Title: CFC21_063274, Bifunctional inhibitor/plant lipid transfer protein/seed storage helical domain-containing protein, Triticum aestivum [A0A3B6JQP1]

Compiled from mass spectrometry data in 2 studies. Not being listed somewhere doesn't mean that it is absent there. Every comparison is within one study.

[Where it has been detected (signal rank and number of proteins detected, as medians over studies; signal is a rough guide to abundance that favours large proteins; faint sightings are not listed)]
wheat flour — #8 of 1900 (1 study)
sourdough (microbial community with Triticum aestivum) — #10 of 2500 (1 study)
yeast bread (Triticum aestivum with Saccharomyces cerevisiae) — #9 of 1400 (1 study)
sourdough bread (microbial community with Triticum aestivum) — #16 of 1800 (1 study)

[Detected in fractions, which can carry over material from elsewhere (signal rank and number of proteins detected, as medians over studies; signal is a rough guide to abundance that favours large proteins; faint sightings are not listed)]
grain, chloroform-methanol extract — #4 of 85 (1 study)